Title: Proteome of human aqueous humor from patients with primary open-angle glaucoma [1-276 of 1933]

Aqueous humor is the clear fluid that fills the anterior chamber of the eye. It is secreted by the ciliary body, nourishes the lens and cornea, and drains mainly through the trabecular meshwork. In primary open-angle glaucoma, outflow resistance often raises intraocular pressure and the optic nerve is progressively damaged. Here aqueous humor from glaucoma patients was digested and measured by label-free data-independent acquisition to catalogue its proteins.

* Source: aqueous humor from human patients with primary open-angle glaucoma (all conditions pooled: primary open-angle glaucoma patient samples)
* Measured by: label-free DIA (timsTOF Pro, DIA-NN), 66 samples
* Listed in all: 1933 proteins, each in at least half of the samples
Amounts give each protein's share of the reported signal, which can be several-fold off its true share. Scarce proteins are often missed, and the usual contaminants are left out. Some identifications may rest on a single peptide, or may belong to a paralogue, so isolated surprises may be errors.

* ALB, Albumin — 2.1%
* SERPINA1, Alpha-1-antitrypsin — 2.1%
* ORM1, Alpha-1-acid glycoprotein 1 — 2%
* TF, Serotransferrin — 1.9%
* IGHG1, Immunoglobulin heavy constant gamma 1 — 1.8%
* IGKC, Immunoglobulin kappa constant — 1.8%
* IGHG2, Immunoglobulin heavy constant gamma 2 — 1.7%
* APOA1, Apolipoprotein A-I — 1.7%
* SERPINF1, Pigment epithelium-derived factor — 1.7%
* GPX3, Glutathione peroxidase 3 — 1.6%
* HPX, Hemopexin — 1.6%
* IGHG3, Immunoglobulin heavy constant gamma 3 — 1.5%
* IGLC7, Immunoglobulin lambda constant 7 — 1.4%
* ORM2, Alpha-1-acid glycoprotein 2 — 1.3%
* SERPINA3, Alpha-1-antichymotrypsin — 1.3%
* IGHA1, Immunoglobulin heavy constant alpha 1 — 1.2%
* CP, Ceruloplasmin — 1.2%
* SERPING1, Plasma protease C1 inhibitor — 1.1%
* CLU, Clusterin — 1.1%
* CST3, Cystatin-C — 1.1%
* PTGDS, Prostaglandin-H2 D-isomerase — 1.1%
* TTR, Transthyretin — 1%
* SERPINC1, Antithrombin-III — 0.99%
* GSN, Gelsolin — 0.96%
* SPP1, Osteopontin — 0.95%
* APOD, Apolipoprotein D — 0.89%
* B2M, Beta-2-microglobulin — 0.88%
* IGFBP7, Insulin-like growth factor-binding protein 7 — 0.86%
* AHSG, Alpha-2-HS-glycoprotein — 0.84%
* IGLL5, Immunoglobulin lambda-like polypeptide 5 — 0.83%
* A1BG, Alpha-1B-glycoprotein — 0.82%
* APOE, Apolipoprotein E — 0.82%
* GC, Vitamin D-binding protein — 0.82%
* IGFBP6, Insulin-like growth factor-binding protein 6 — 0.81%
* APOA2, Apolipoprotein A-II — 0.78%
* C3, Complement C3 — 0.75%
* IGKV2D-29, Immunoglobulin kappa variable 2D-29 — 0.74%
* DKK3, Dickkopf-related protein 3 — 0.73%
* APOH, Beta-2-glycoprotein 1 — 0.71%
* HRG, Histidine-rich glycoprotein — 0.69%
* LRG1, Leucine-rich alpha-2-glycoprotein — 0.68%
* CTSD, Cathepsin D — 0.68%
* A2M, Alpha-2-macroglobulin — 0.67%
* C4B, Complement C4-B — 0.63%
* RBP3, Retinol-binding protein 3 — 0.6%
* IGHG4, Immunoglobulin heavy constant gamma 4 — 0.59%
* AGT, Angiotensinogen — 0.57%
* AZGP1, Zinc-alpha-2-glycoprotein — 0.56%
* IGKV3-7, Probable non-functional immunoglobulin kappa variable 3-7 — 0.55%
* IGKV3D-11/IGKV3-11, Immunoglobulin kappa variable 3D-11 — 0.54%
* IGKV3-20, Immunoglobulin kappa variable 3-20 — 0.54%
* APOA4, Apolipoprotein A-IV — 0.53%
* SERPINA6, Corticosteroid-binding globulin — 0.53%
* HP, Haptoglobin — 0.53%
* EFEMP1, EGF-containing fibulin-like extracellular matrix protein 1 — 0.52%
* RNASE1, Ribonuclease pancreatic — 0.51%
* OPTC, Opticin — 0.48%
* CFB, Complement factor B — 0.48%
* CUTA, Protein CutA — 0.43%
* KNG1, Kininogen-1 — 0.43%
* BTD, Biotinidase — 0.43%
* IMPG1, Interphotoreceptor matrix proteoglycan 1 — 0.41%
* AMBP, Protein AMBP — 0.41%
* SAA4, Serum amyloid A-4 protein — 0.4%
* RBP4, Retinol-binding protein 4 — 0.38%
* SERPINF2, Alpha-2-antiplasmin — 0.36%
* ITIH4, Inter-alpha-trypsin inhibitor heavy chain H4 — 0.36%
* CLEC3B, Tetranectin — 0.35%
* ENPP2, Autotaxin — 0.34%
* CHI3L1, Chitinase-3-like protein 1 — 0.34%
* IGHA2, Immunoglobulin heavy constant alpha 2 — 0.34%
* NPC2, NPC intracellular cholesterol transporter 2 — 0.33%
* CLSTN1, Calsyntenin-1 — 0.3%
* B4GAT1, Beta-1,4-glucuronyltransferase 1 — 0.3%
* WIF1, Wnt inhibitory factor 1 — 0.3%
* ENO1, Alpha-enolase — 0.29%
* VTN, Vitronectin — 0.29%
* IGLV3-9, Immunoglobulin lambda variable 3-9 — 0.29%
* CRTAC1, Cartilage acidic protein 1 — 0.28%
* IGHV3-7, Immunoglobulin heavy variable 3-7 — 0.28%
* SOD1, Superoxide dismutase [Cu-Zn] — 0.28%
* SERPINI1, Neuroserpin — 0.27%
* IGHV4-34, Immunoglobulin heavy variable 4-34 — 0.27%
* AFM, Afamin — 0.26%
* IGFBP2, Insulin-like growth factor-binding protein 2 — 0.26%
* IGHV3-15, Immunoglobulin heavy variable 3-15 — 0.25%
* CFI, Complement factor I — 0.25%
* IGLV7-46, Immunoglobulin lambda variable 7-46 — 0.25%
* CDH2, Cadherin-2 — 0.24%
* SERPINA4, Kallistatin — 0.24%
* COL9A2, Collagen alpha-2(IX) chain — 0.24%
* PSAP, Prosaposin — 0.23%
* IGLV1-47, Immunoglobulin lambda variable 1-47 — 0.23%
* PIK3IP1, Phosphoinositide-3-kinase-interacting protein 1 — 0.23%
* LYZ, Lysozyme C — 0.23%
* HBB, Hemoglobin subunit beta — 0.22%
* PLG, Plasminogen — 0.22%
* IGKV4-1, Immunoglobulin kappa variable 4-1 — 0.22%
* IGKV1-5, Immunoglobulin kappa variable 1-5 — 0.21%
* FSTL1, Follistatin-related protein 1 — 0.21%
* IMPG2, Interphotoreceptor matrix proteoglycan 2 — 0.21%
* IGHV3-49, Immunoglobulin heavy variable 3-49 — 0.21%
* F5, Coagulation factor V — 0.2%
* LUM, Lumican — 0.2%
* CRYGS, Gamma-crystallin S — 0.19%
* SELENOP, Selenoprotein P — 0.19%
* SOD3, Extracellular superoxide dismutase [Cu-Zn] — 0.19%
* SERPINA7, Thyroxine-binding globulin — 0.19%
* HBA1, Hemoglobin subunit alpha — 0.19%
* IGFBP5, Insulin-like growth factor-binding protein 5 — 0.19%
* C4A, Complement C4-A — 0.19%
* YIPF3, Protein YIPF3 — 0.18%
* IGLV8-61, Immunoglobulin lambda variable 8-61 — 0.18%
* LSAMP, Limbic system-associated membrane protein — 0.18%
* SEMA7A, Semaphorin-7A — 0.18%
* CPE, Carboxypeptidase E — 0.17%
* TGFBI, Transforming growth factor-beta-induced protein ig-h3 — 0.17%
* MGP, Matrix Gla protein — 0.17%
* SPON1, Spondin-1 — 0.17%
* COL18A1, Collagen alpha-1(XVIII) chain — 0.17%
* PEBP4, Phosphatidylethanolamine-binding protein 4 — 0.17%
* FBLN1, Fibulin-1 — 0.17%
* IGHV3-74, Immunoglobulin heavy variable 3-74 — 0.17%
* IGLV1-51, Immunoglobulin lambda variable 1-51 — 0.16%
* APLP2, Amyloid beta precursor like protein 2 — 0.16%
* LTBP2, Latent-transforming growth factor beta-binding protein 2 — 0.16%
* ITIH2, Inter-alpha-trypsin inhibitor heavy chain H2 — 0.16%
* RPS27A, Ubiquitin-ribosomal protein eS31 fusion protein — 0.15%
* CHGB, Secretogranin-1 — 0.15%
* ITIH5, Inter-alpha-trypsin inhibitor heavy chain H5 — 0.15%
* HSPG2, Basement membrane-specific heparan sulfate proteoglycan core protein — 0.15%
* CD59, CD59 glycoprotein — 0.15%
* CHRDL1, Chordin-like protein 1 — 0.14%
* CPB2, Carboxypeptidase B2 — 0.14%
* SERPINA5, Plasma serine protease inhibitor — 0.14%
* PTN, Pleiotrophin — 0.14%
* QPCT, Glutaminyl-peptide cyclotransferase — 0.13%
* RARRES2, Retinoic acid receptor responder protein 2 — 0.13%
* ALDH3A1, Aldehyde dehydrogenase, dimeric NADP-preferring — 0.13%
* LCN2, Neutrophil gelatinase-associated lipocalin — 0.13%
* CRYGC, Gamma-crystallin C — 0.13%
* APLP1, Amyloid beta precursor like protein 1 — 0.12%
* LAMP2, Lysosome-associated membrane glycoprotein 2 — 0.12%
* IGKV2-24/IGKV2D-24, Immunoglobulin kappa variable 2-24 — 0.12%
* F2, Prothrombin — 0.12%
* CTSL, Procathepsin L — 0.12%
* LGALS3BP, Galectin-3-binding protein — 0.12%
* WFDC2, WAP four-disulfide core domain protein 2 — 0.12%
* CADM1, Cell adhesion molecule 1 — 0.12%
* IGHV6-1, Immunoglobulin heavy variable 6-1 — 0.12%
* NTM, Neurotrimin — 0.12%
* C9, Complement component C9 — 0.11%
* CFH, Complement factor H — 0.11%
* CFHR2, Complement factor H-related protein 2 — 0.11%
* CFD, Complement factor D — 0.11%
* NRCAM, Neuronal cell adhesion molecule — 0.11%
* QSOX1, Sulfhydryl oxidase 1 — 0.11%
* CPAMD8, C3 and PZP-like alpha-2-macroglobulin domain-containing protein 8 — 0.11%
* FBN1, Fibrillin-1 — 0.11%
* ANG, Angiogenin — 0.11%
* FCGBP, IgGFc-binding protein — 0.11%
* IGLV3-21, Immunoglobulin lambda variable 3-21 — 0.1%
* TIMP1, Metalloproteinase inhibitor 1 — 0.1%
* CA3, Carbonic anhydrase 3 — 0.1%
* PLTP, Phospholipid transfer protein — 0.1%
* IGKV3D-15, Immunoglobulin kappa variable 3D-15 — 0.1%
* FAM3C, Protein FAM3C — 0.1%
* ASAH1, Acid ceramidase — 0.1%
* RS1, Retinoschisin — 0.1%
* MYOC, Myocilin — 0.099%
* ITIH1, Inter-alpha-trypsin inhibitor heavy chain H1 — 0.099%
* C1QB, Complement C1q subcomponent subunit B — 0.099%
* CLN5, Bis(monoacylglycero)phosphate synthase CLN5 — 0.099%
* FGA, Fibrinogen alpha chain — 0.098%
* CNTN1, Contactin-1 — 0.098%
* DPP7, Dipeptidyl peptidase 2 — 0.097%
* IGKV1D-33/IGKV1-33, Immunoglobulin kappa variable 1D-33 — 0.097%
* IGFBP3, Insulin-like growth factor-binding protein 3 — 0.096%
* SPARCL1, SPARC-like protein 1 — 0.094%
* NCAM1, Neural cell adhesion molecule 1 — 0.093%
* NBL1, Neuroblastoma suppressor of tumorigenicity 1 — 0.093%
* TPP1, Tripeptidyl-peptidase 1 — 0.091%
* SCG3, Secretogranin-3 — 0.091%
* NEGR1, Neuronal growth regulator 1 — 0.09%
* DAG1, Dystroglycan 1 — 0.09%
* TYRP1, 5,6-dihydroxyindole-2-carboxylic acid oxidase — 0.089%
* PEBP1, Phosphatidylethanolamine-binding protein 1 — 0.089%
* PLOD3, Multifunctional procollagen lysine hydroxylase and glycosyltransferase LH3 — 0.087%
* SERPIND1, Heparin cofactor 2 — 0.086%
* PCOLCE, Procollagen C-endopeptidase enhancer 1 — 0.086%
* CHGA, Chromogranin-A — 0.085%
* GNS, N-acetylglucosamine-6-sulfatase — 0.085%
* LMAN2, Vesicular integral-membrane protein VIP36 — 0.083%
* SPOCK1, Testican-1 — 0.083%
* PGLYRP2, N-acetylmuramoyl-L-alanine amidase — 0.082%
* C1S, Complement C1s subcomponent — 0.081%
* GPR37, Prosaposin receptor GPR37 — 0.08%
* COL1A2, Collagen alpha-2(I) chain — 0.08%
* FRZB, Secreted frizzled-related protein 3 — 0.079%
* TMSB4X, Thymosin beta-4 — 0.078%
* SLPI, Antileukoproteinase — 0.078%
* APP, Amyloid-beta precursor protein — 0.077%
* C2, Complement C2 — 0.077%
* NRXN3, Neurexin-3 — 0.076%
* LRP2, Low-density lipoprotein receptor-related protein 2 — 0.076%
* COL9A3, Collagen alpha-3(IX) chain — 0.076%
* CADM2, Cell adhesion molecule 2 — 0.075%
* IGLL1, Immunoglobulin lambda-like polypeptide 1 — 0.074%
* IGKV3D-20, Immunoglobulin kappa variable 3D-20 — 0.073%
* AGA, N(4)-(beta-N-acetylglucosaminyl)-L-asparaginase — 0.073%
* PON1, Serum paraoxonase/arylesterase 1 — 0.073%
* CTBS, Di-N-acetylchitobiase — 0.072%
* TIMP2, Metalloproteinase inhibitor 2 — 0.071%
* PRNP, Major prion protein — 0.07%
* NUCB1, Nucleobindin-1 — 0.067%
* IGHV1-18, Immunoglobulin heavy variable 1-18 — 0.066%
* CD14, Monocyte differentiation antigen CD14 — 0.066%
* SPOCK2, Testican-2 — 0.065%
* RTBDN, Retbindin — 0.065%
* C1R, Complement C1r subcomponent — 0.064%
* DSC2, Desmocollin-2 — 0.064%
* CFHR5, Complement factor H-related protein 5 — 0.064%
* MFAP4, Microfibril-associated glycoprotein 4 — 0.063%
* APOC1, Apolipoprotein C-I — 0.063%
* SPARC, SPARC — 0.062%
* VSTM2A, V-set and transmembrane domain-containing protein 2A — 0.062%
* ECM1, Extracellular matrix protein 1 — 0.062%
* SHISA5, Protein shisa-5 — 0.061%
* IGLV3-25, Immunoglobulin lambda variable 3-25 — 0.06%
* PLBD2, Putative phospholipase B-like 2 — 0.06%
* IGKV1-6, Immunoglobulin kappa variable 1-6 — 0.06%
* IGKV1-17, Immunoglobulin kappa variable 1-17 — 0.06%
* COLEC12, Collectin-12 — 0.06%
* PPIA, Peptidyl-prolyl cis-trans isomerase A — 0.06%
* DNASE2, Deoxyribonuclease-2-alpha — 0.059%
* ACTB, Actin, cytoplasmic 1 — 0.059%
* PRELP, Prolargin — 0.057%
* MFAP2, Microfibrillar-associated protein 2 — 0.057%
* C1QC, Complement C1q subcomponent subunit C — 0.057%
* SEZ6, Seizure protein 6 homolog — 0.057%
* F12, Coagulation factor XII — 0.056%
* CFHR1, Complement factor H-related protein 1 — 0.056%
* IGFBP4, Insulin-like growth factor-binding protein 4 — 0.056%
* NEO1, Neogenin — 0.055%
* CTSB, Cathepsin B — 0.055%
* IGHV3-38, Probable non-functional immunoglobulin heavy variable 3-38 — 0.055%
* SCG2, Secretogranin-2 — 0.055%
* PLXDC2, Plexin domain-containing protein 2 — 0.054%
* C1QA, Complement C1q subcomponent subunit A — 0.054%
* DCN, Decorin — 0.054%
* C1QTNF3, Complement C1q tumor necrosis factor-related protein 3 — 0.054%
* IGLV2-18, Immunoglobulin lambda variable 2-18 — 0.054%
* PVALB, Parvalbumin alpha — 0.053%
* ATRN, Attractin — 0.053%
* CCL14, C-C motif chemokine 14 — 0.052%
* PROS1, Vitamin K-dependent protein S — 0.052%
* IGHV3-33, Immunoglobulin heavy variable 3-33 — 0.052%
* GGH, Gamma-glutamyl hydrolase — 0.052%
* AGRN, Agrin — 0.052%
* TGFB2, Transforming growth factor beta-2 proprotein — 0.051%
* OAF, Out at first protein homolog — 0.051%
* CRYBB2, Beta-crystallin B2 — 0.05%
* FABP5, Fatty acid-binding protein 5 — 0.05%
* CD44, CD44 antigen — 0.05%
* IGHV5-51, Immunoglobulin heavy variable 5-51 — 0.05%
* IGHV2-26, Immunoglobulin heavy variable 2-26 — 0.049%
* IDS, Iduronate 2-sulfatase — 0.049%
* NFASC, Neurofascin — 0.048%
* IGLV9-49, Immunoglobulin lambda variable 9-49 — 0.048%
* GPNMB, Transmembrane glycoprotein NMB — 0.047%
* IGF2, Insulin-like growth factor 2 — 0.047%
* VASN, Vasorin — 0.047%
* FGG, Fibrinogen gamma chain — 0.047%
* IGKV2-28/IGKV2D-28, Immunoglobulin kappa variable 2-28 — 0.047%
* SPINK4, Serine protease inhibitor Kazal-type 4 — 0.047%
* IGHV1-46, Immunoglobulin heavy variable 1-46 — 0.047%

Most aqueous humor proteins derive from blood plasma, so albumin, alpha-1-antitrypsin, transferrin, immunoglobulins and apolipoproteins lead the list. Proteins made or concentrated locally also rank high, including pigment epithelium-derived factor, prostaglandin-H2 D-isomerase, cystatin C, transthyretin and glutathione peroxidase 3. Values are shares of total measured protein intensity, not absolute amounts. All samples come from glaucoma patients with no healthy comparison, so none of these levels can be attributed to the disease.